# kdsA, 2-dehydro-3-deoxyphosphooctonate aldolase, Proteus mirabilis [B4EVS0]

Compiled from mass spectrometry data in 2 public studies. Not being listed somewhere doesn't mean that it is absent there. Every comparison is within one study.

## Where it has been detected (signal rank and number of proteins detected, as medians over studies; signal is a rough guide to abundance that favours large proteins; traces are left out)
• biofilm (Proteus mirabilis with Escherichia coli with Enterococcus faecalis)  rank 250 of 5700 (1 study)
• biofilm (Proteus mirabilis with Escherichia coli)  rank 250 of 5300 (1 study)
• biofilm (Proteus mirabilis with Enterococcus faecalis)  rank 300 of 5000 (1 study)
• cultured cells  rank 280 of 1700 (1 study)